RBMS1 RNA binding motif single stranded interacting protein 1, Sus scrofa

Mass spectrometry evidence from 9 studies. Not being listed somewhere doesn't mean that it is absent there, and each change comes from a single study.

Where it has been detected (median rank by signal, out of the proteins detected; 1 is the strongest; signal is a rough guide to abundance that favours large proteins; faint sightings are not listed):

IPEC-J2 cells — no. 1100 of 2000 (1 study)
longissimus dorsi muscle — no. 1800 of 5100 (1 study)
lung — no. 2000 of 6100 (1 study)
anterior pituitary cells — no. 2200 of 6400 (1 study)
IPEC-J2 cells (Sus scrofa with Salmonella enterica) — no. 1400 of 2100 (1 study)
granulosa cells — no. 2100 of 4300 (1 study)
liver — no. 3300 of 5600 (1 study)
pancreas — no. 3700 of 6500 (2 studies, 2800 to 4600)
pancreatic ductal organoids — no. 4400 of 8300 (1 study)

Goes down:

6 months vs 0 months old, large-body Lijiang pigs, in longissimus dorsi muscle of large-body Lijiang pigs: 2.5× (n=3)
6 months vs 0 months old, small-body Lijiang pigs, in longissimus dorsi muscle of small-body Lijiang pigs: 2.9× (n=3)